PE 18:1_18:3

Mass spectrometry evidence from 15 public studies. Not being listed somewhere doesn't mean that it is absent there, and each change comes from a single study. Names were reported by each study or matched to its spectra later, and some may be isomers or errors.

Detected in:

* A549 cells (Homo sapiens)	2 studies
* basal ganglia (Mus musculus)	2 studies
* cerebellum (Mus musculus)	2 studies
* cerebral cortex (Mus musculus)	2 studies
* hippocampus (Mus musculus)	2 studies
* hypothalamus (Mus musculus)	2 studies
* medulla (Mus musculus)	2 studies
* midbrain (Mus musculus)	2 studies
* olfactory bulb (Mus musculus)	2 studies
* pons (Mus musculus)	2 studies
* thalamus (Mus musculus)	2 studies
* liver (Mus musculus)	2 studies
* skeletal muscle (Danio rerio)	1 study
* whole body (Haemonchus contortus)	1 study
* tongue (Homo sapiens)	1 study
* A549 cells (Homo sapiens with Rickettsia parkeri)	1 study
* MCF-7 cells (Homo sapiens)	1 study
* T-47D cells (Homo sapiens)	1 study
* MIA PaCa-2 cells (Homo sapiens)	1 study
* RCC4 cells (Homo sapiens)	1 study
* bone marrow-derived macrophages (Mus musculus)	1 study
* spleen (Myotis lucifugus)	1 study
* spleen (Myotis lucifugus with Pseudogymnoascus destructans)	1 study
* white adipose tissue (Myotis lucifugus)	1 study

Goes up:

* bone marrow-derived macrophages differentiated in culture from C57BL/6J mice; TLR2 ligand (24 h) vs untreated: 1.5x (n=4)
* bone marrow-derived macrophages differentiated in culture from C57BL/6J mice; TLR7 ligand (24 h) vs untreated: 1.8x (n=4)
* bone marrow-derived macrophages differentiated in culture from C57BL/6J mice; TLR9 ligand (24 h) vs untreated: 1.9x (n=4)
* bone marrow-derived macrophages differentiated in culture from C57BL/6J mice; TLR2 ligand (48 h) vs untreated: 3.1x (n=4); this study has 2 more such comparisons
* bone marrow-derived macrophages from C57BL/6J mice; TLR2 ligand (48 h) vs untreated: 2.1x (n=4)
* bone marrow-derived macrophages from C57BL/6J mice; TLR4 ligand (48 h) vs untreated: 1.8x (n=4)
* bone marrow-derived macrophages from C57BL/6J mice; TLR7 ligand (48 h) vs untreated: 2.2x (n=4)
* bone marrow-derived macrophages from C57BL/6J mice; TLR9 ligand (48 h) vs untreated: 2x (n=4)
* bone marrow-derived macrophages from C57BL/6J mice; TLR4 ligand (48 h) vs untreated, in MyD88 knockout: 1.5x (n=4)
* bone marrow-derived macrophages from C57BL/6J mice, wild-type; TLR4 ligand vs untreated: 1.5x (n=4)
* bone marrow-derived macrophages from C57BL/6J mice, wild-type; TLR4 ligand plus interferon-gamma vs untreated: 1.6x (n=4)
* bone marrow-derived macrophages from C57BL/6J mice, IFNAR knockout; interferon-gamma vs untreated, in IFNAR knockout cells: 2.9x (n=4)
* bone marrow-derived macrophages from C57BL/6J mice, IFNAR knockout; TLR4 ligand vs untreated, in IFNAR knockout cells: 3.4x (n=4)
* bone marrow-derived macrophages from C57BL/6J mice, IFNAR knockout; TLR4 ligand plus interferon-gamma vs untreated, in IFNAR knockout cells: 2.4x (n=4)
* human T-47D breast cancer cells; palbociclib (200 nM, 7 days) vs DMSO: 1.8x (n=4)
* human T-47D breast cancer cells; giredestrant plus palbociclib (7 days) vs DMSO: 2x (n=4)

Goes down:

* bone marrow-derived macrophages differentiated in culture from C57BL/6J mice; TLR3 ligand (24 h) vs untreated: 2x (n=4)
* bone marrow-derived macrophages differentiated in culture from C57BL/6J mice; TLR3 ligand (48 h) vs untreated: quantified only in untreated 48 h (n=4)
* liver of adult male mice; chronic 10% CCl4 vs olive oil control: 1.6x (n=6)
* human MCF-7 breast cancer cells; giredestrant (14 days) vs DMSO: 1.5x (n=4)
* human MCF-7 breast cancer cells; giredestrant plus palbociclib (7 days) vs DMSO: 2.1x (n=4)